eat-2 (Cytoskeleton assembly control protein Sla2) in Neurospora crassa

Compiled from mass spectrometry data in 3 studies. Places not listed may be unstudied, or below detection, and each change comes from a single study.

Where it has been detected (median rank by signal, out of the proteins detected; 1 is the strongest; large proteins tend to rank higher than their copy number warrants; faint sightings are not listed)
• conidia: rank 200 of 3600 (1 study)
• mycelium: rank 220 of 3600 (1 study)
• cultured cells: rank 520 of 3200 (2 studies, 360 to 680)